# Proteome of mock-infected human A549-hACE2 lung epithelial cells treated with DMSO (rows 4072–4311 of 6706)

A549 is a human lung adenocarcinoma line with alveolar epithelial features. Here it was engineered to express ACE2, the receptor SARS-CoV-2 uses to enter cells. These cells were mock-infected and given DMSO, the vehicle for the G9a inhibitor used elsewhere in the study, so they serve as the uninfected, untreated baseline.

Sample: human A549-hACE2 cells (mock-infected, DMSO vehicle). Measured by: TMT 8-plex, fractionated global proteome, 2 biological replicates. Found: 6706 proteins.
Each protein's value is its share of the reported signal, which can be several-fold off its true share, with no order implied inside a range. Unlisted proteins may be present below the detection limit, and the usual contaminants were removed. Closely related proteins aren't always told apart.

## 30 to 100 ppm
gene_name,protein
AAMDC,Mth938 domain-containing protein
AAR2,Protein AAR2 homolog
ABRACL,Costars family protein ABRACL
ACAD10,Acyl-CoA dehydrogenase family member 10
ADO,2-aminoethanethiol dioxygenase
AFTPH,Aftiphilin
AGA,N(4)-(beta-N-acetylglucosaminyl)-L-asparaginase
AGMAT,"Guanidino acid hydrolase, mitochondrial"
ANAPC2,Anaphase-promoting complex subunit 2
ARIH2,E3 ubiquitin-protein ligase ARIH2
ATG9A,Autophagy-related protein 9A
ATP2B4,Plasma membrane calcium-transporting ATPase 4
ATP6V0A2,V-type proton ATPase 116 kDa subunit a 2
ATP6V1F,V-type proton ATPase subunit F
B4GAT1,"Beta-1,4-glucuronyltransferase 1"
BACC1,BPTF-associated chromatin complex component 1
BAZ1A,Bromodomain adjacent to zinc finger domain protein 1A
BCAP29,B-cell receptor-associated protein 29
BCL3,B-cell lymphoma 3 protein
BID,BH3-interacting domain death agonist
BOLA1,BolA-like protein 1
BRD3,Bromodomain-containing protein 3
BRMS1L,Breast cancer metastasis-suppressor 1-like protein
C18orf21,UPF0711 protein C18orf21
CASP6,Caspase-6
CCDC127,Coiled-coil domain-containing protein 127
CCNK,Cyclin-K
CCZ1B/CCZ1,Vacuolar fusion protein CCZ1 homolog B
CEP41,Centrosomal protein of 41 kDa
CEP78,Centrosomal protein of 78 kDa
CERS6,Ceramide synthase 6
CHAC2,Glutathione-specific gamma-glutamylcyclotransferase 2
CHD2,Chromodomain-helicase-DNA-binding protein 2
CIAO2A,Cytosolic iron-sulfur assembly component 2A
CIAO2B,Cytosolic iron-sulfur assembly component 2B
CLCN7,H(+)/Cl(-) exchange transporter 7
CLNS1A,Methylosome subunit pICln
CLTCL1,Clathrin heavy chain 2
CNOT2,CCR4-NOT transcription complex subunit 2
CNOT4,CCR4-NOT transcription complex subunit 4
CNOT7,CCR4-NOT transcription complex subunit 7
COA7,Cytochrome c oxidase assembly factor 7
COG6,Conserved oligomeric Golgi complex subunit 6
COMMD7,COMM domain-containing protein 7
COX7C,"Cytochrome c oxidase subunit 7C, mitochondrial"
CPNE8,Copine-8
CRELD1,Protein disulfide isomerase CRELD1
CSNK1G3,Casein kinase I isoform gamma-3
CUEDC2,CUE domain-containing protein 2
DAP,Death-associated protein 1
DCP1A,mRNA-decapping enzyme 1A
DDX52,Probable ATP-dependent RNA helicase DDX52
DENND5B,DENN domain-containing protein 5B
DERPC,Decreased expression in renal and prostate cancer protein
DHX35,Probable ATP-dependent RNA helicase DHX35
DNAJC12,DnaJ homolog subfamily C member 12
DYNLT1,Dynein light chain Tctex-type 1
E2F5/E2F4,Transcription factor E2F5
EIF4E2,Eukaryotic translation initiation factor 4E type 2
ELOVL5,Very long chain fatty acid elongase 5
EMC10,ER membrane protein complex subunit 10
EP300,Histone acetyltransferase p300
EPDR1,Mammalian ependymin-related protein 1
ETNK1,Ethanolamine kinase 1
EXOC6B,Exocyst complex component 6B
EXOG,"Nuclease EXOG, mitochondrial"
EXOSC5,Exosome complex component RRP46
EZH2,Histone-lysine N-methyltransferase EZH2
FAM234A,Protein FAM234A
FBLIM1,Filamin-binding LIM protein 1
FLVCR1,Choline/ethanolamine transporter FLVCR1
FRYL,Protein furry homolog-like
FXYD2,Sodium/potassium-transporting ATPase subunit gamma
GCDH,"Glutaryl-CoA dehydrogenase, mitochondrial"
GET1,Guided entry of tail-anchored proteins factor 1
GJA1,Gap junction alpha-1 protein
GLCE,D-glucuronyl C5-epimerase
GLRX5,"Glutaredoxin-related protein 5, mitochondrial"
GNPDA2,Glucosamine-6-phosphate deaminase 2
GOLPH3L,Golgi phosphoprotein 3-like
GPX1,Glutathione peroxidase 1
GRB7,Growth factor receptor-bound protein 7
GRK2,Beta-adrenergic receptor kinase 1
GRK6,G protein-coupled receptor kinase 6
GUSB,Beta-glucuronidase
H3-3A,Histone H3.3
H6PD,GDH/6PGL endoplasmic bifunctional protein
HDHD3,Haloacid dehalogenase-like hydrolase domain-containing protein 3
HPGD,15-hydroxyprostaglandin dehydrogenase [NAD(+)]
HS2ST1,Heparan sulfate 2-O-sulfotransferase 1
IBA57,"Iron-sulfur cluster assembly factor IBA57, mitochondrial"
INPP1,Inositol polyphosphate 1-phosphatase
INPP5K,Inositol polyphosphate 5-phosphatase K
ISCA2,"Iron-sulfur cluster assembly 2 homolog, mitochondrial"
KDM5C,Lysine-specific demethylase 5C
KLHDC4,Kelch domain-containing protein 4
LIPA,Lysosomal acid lipase/cholesteryl ester hydrolase
LPCAT4,Lysophospholipid acyltransferase LPCAT4
LRRC14,Leucine-rich repeat-containing protein 14
LRRC20,Leucine-rich repeat-containing protein 20
LYSMD2,LysM and putative peptidoglycan-binding domain-containing protein 2
MAEA,E3 ubiquitin-protein transferase MAEA
MAN1A2,"Mannosyl-oligosaccharide 1,2-alpha-mannosidase IB"
MAN2C1,Alpha-mannosidase 2C1
MARCHF5,E3 ubiquitin-protein ligase MARCHF5
MARCKSL1,MARCKS-related protein
MECR,"Enoyl-[acyl-carrier-protein] reductase, mitochondrial"
MED18,Mediator of RNA polymerase II transcription subunit 18
MED23,Mediator of RNA polymerase II transcription subunit 23
MEMO1,Protein MEMO1
METTL9,Protein-L-histidine N-pros-methyltransferase
MIER1,Mesoderm induction early response protein 1
MKLN1,Muskelin
MRM1,"rRNA methyltransferase 1, mitochondrial"
MRM3,"rRNA methyltransferase 3, mitochondrial"
MRPL23,Large ribosomal subunit protein uL23m
MRPL34,Large ribosomal subunit protein bL34m
MRPL35,Large ribosomal subunit protein bL35m
MRPS14,Small ribosomal subunit protein uS14m
MTA3,Metastasis-associated protein MTA3
MTFP1,Mitochondrial fission process protein 1
MTFR1,Mitochondrial fission regulator 1
NAA20,N-alpha-acetyltransferase 20
NANP,N-acylneuraminate-9-phosphatase
NAT1,Arylamine N-acetyltransferase 1
NCAPG2,Condensin-2 complex subunit G2
NCDN,Neurochondrin
NCOA2,Nuclear receptor coactivator 2
NCOA3,Nuclear receptor coactivator 3
NDC1,Nucleoporin NDC1
NDFIP1,NEDD4 family-interacting protein 1
NF2,Merlin
NFIA,Nuclear factor 1 A-type
NGLY1,Peptide-N(4)-(N-acetyl-beta-glucosaminyl)asparagine amidase
NID2,Nidogen-2
NOC4L,Nucleolar complex protein 4 homolog
NR2F2/NR2F1,COUP transcription factor 2
NT5DC2,5'-nucleotidase domain-containing protein 2
NUCKS1,Nuclear ubiquitous casein and cyclin-dependent kinase substrate 1
NUDT3,Diphosphoinositol polyphosphate phosphohydrolase 1
ODR4,Protein odr-4 homolog
OSBPL11,Oxysterol-binding protein-related protein 11
PBLD,Phenazine biosynthesis-like domain-containing protein
PDCD2L,Programmed cell death protein 2-like
PDE4DIP,Myomegalin
PDK3,"[Pyruvate dehydrogenase (acetyl-transferring)] kinase isozyme 3, mitochondrial"
PDLIM2,PDZ and LIM domain protein 2
PEX14,Peroxisomal membrane protein PEX14
PHPT1,14 kDa phosphohistidine phosphatase
PI4KB,Phosphatidylinositol 4-kinase beta
PIP4K2A,Phosphatidylinositol 5-phosphate 4-kinase type-2 alpha
PLCB4,"1-phosphatidylinositol 4,5-bisphosphate phosphodiesterase beta-4"
PLEKHA1,Pleckstrin homology domain-containing family A member 1
PLEKHF2,Pleckstrin homology domain-containing family F member 2
PNPO,Pyridoxine-5'-phosphate oxidase
POLG,DNA polymerase subunit gamma-1
POLR2J/POLR2J3/POLR2J2,DNA-directed RNA polymerase II subunit RPB11-a
POM121,Nuclear envelope pore membrane protein POM 121
PPHLN1,Periphilin-1
PPM1H,Protein phosphatase 1H
PPP1R18,Phostensin
PPP2CB,Serine/threonine-protein phosphatase 2A catalytic subunit beta isoform
PPP3CB,Serine/threonine-protein phosphatase 2B catalytic subunit beta isoform
PPP4R3B,Serine/threonine-protein phosphatase 4 regulatory subunit 3B
PRKACB,cAMP-dependent protein kinase catalytic subunit beta
QTRT2,Queuine tRNA-ribosyltransferase accessory subunit 2
R3HCC1,R3H and coiled-coil domain-containing protein 1
RAB22A,Ras-related protein Rab-22A
RABGAP1L,Rab GTPase-activating protein 1-like
RABGGTB,Geranylgeranyl transferase type-2 subunit beta
RAD18,E3 ubiquitin-protein ligase RAD18
RAF1,RAF proto-oncogene serine/threonine-protein kinase
RAP1A,Ras-related protein Rap-1A
RARS2,"Probable arginine--tRNA ligase, mitochondrial"
RBM45,RNA-binding protein 45
REEP3,Receptor expression-enhancing protein 3
RIDA,2-iminobutanoate/2-iminopropanoate deaminase
RING1,E3 ubiquitin-protein ligase RING1
RIOK1,Serine/threonine-protein kinase RIO1
RMDN1,Regulator of microtubule dynamics protein 1
RNASEL,2-5A-dependent ribonuclease
RNF113A,E3 ubiquitin-protein ligase RNF113A
RNF167,E3 ubiquitin-protein ligase RNF167
RNF2,E3 ubiquitin-protein ligase RING2
RPL26L1,Ribosomal protein uL24-like
RPS6KA4,Ribosomal protein S6 kinase alpha-4
RSRC1,Serine/Arginine-related protein 53
RXRB,Retinoic acid receptor RXR-beta
SCAMP2,Secretory carrier-associated membrane protein 2
SERF2,Small EDRK-rich factor 2
SHCBP1,SHC SH2 domain-binding protein 1
SIRT3,"NAD-dependent protein deacetylase sirtuin-3, mitochondrial"
SNX15,Sorting nexin-15
SNX18,Sorting nexin-18
SRA1,Steroid receptor RNA activator 1
SSH3,Protein phosphatase Slingshot homolog 3
STX12,Syntaxin-12
TAB1,TGF-beta-activated kinase 1 and MAP3K7-binding protein 1
TAF9B,Transcription initiation factor TFIID subunit 9B
TANK,TRAF family member-associated NF-kappa-B activator
TAPBP,Tapasin
TARBP2,RISC-loading complex subunit TARBP2
TBC1D4,TBC1 domain family member 4
TCAF1,TRPM8 channel-associated factor 1
TEP1,Telomerase protein component 1
THEM4,Acyl-coenzyme A thioesterase THEM4
THG1L,Probable tRNA(His) guanylyltransferase
TIMM8B,Mitochondrial import inner membrane translocase subunit Tim8 B
TMEM165,Putative divalent cation/proton antiporter TMEM165
TMEM87A,Transmembrane protein 87A
TMEM97,Sigma intracellular receptor 2
TRIM56,E3 ubiquitin-protein ligase TRIM56
TRIO,Triple functional domain protein
TRIR,Telomerase RNA component interacting RNase
TTC5,Tetratricopeptide repeat protein 5
UBE2C,Ubiquitin-conjugating enzyme E2 C
UBE2T,Ubiquitin-conjugating enzyme E2 T
UBXN6,UBX domain-containing protein 6
UNC119B,Protein unc-119 homolog B
UNC13B,Protein unc-13 homolog B
UQCR10,Cytochrome b-c1 complex subunit 9
UQCRQ,Cytochrome b-c1 complex subunit 8
USE1,Vesicle transport protein USE1
USH1C,Harmonin
USP25,Ubiquitin carboxyl-terminal hydrolase 25
UTP3,Something about silencing protein 10
VAMP8,Vesicle-associated membrane protein 8
VPS37A,Vacuolar protein sorting-associated protein 37A
VPS41,Vacuolar protein sorting-associated protein 41 homolog
VTI1A,Vesicle transport through interaction with t-SNAREs homolog 1A
WDFY1,WD repeat and FYVE domain-containing protein 1
WDFY3,WD repeat and FYVE domain-containing protein 3
WDR4,tRNA (guanine-N(7)-)-methyltransferase non-catalytic subunit WDR4
XPC,DNA repair protein complementing XP-C cells
ZFPL1,Zinc finger protein-like 1
ZMAT2,Zinc finger matrin-type protein 2
ZNF281,Zinc finger protein 281
ZNF384,Zinc finger protein 384
ZNF800,Zinc finger protein 800
ZNFX1,NFX1-type zinc finger-containing protein 1